**Oryctolagus cuniculus Annexin (ANXA6) [A0A5F9DPU4]**

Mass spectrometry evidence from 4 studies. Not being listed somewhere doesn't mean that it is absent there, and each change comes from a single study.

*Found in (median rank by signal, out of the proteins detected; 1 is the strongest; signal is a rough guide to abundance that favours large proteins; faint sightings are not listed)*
- heart left ventricle | #95 of 4300 (1 study)
- liver | #100 of 800 (3 studies, 93 to 280)
- liver (Oryctolagus cuniculus with Rabbit haemorrhagic disease virus) | #220 of 1200 (1 study)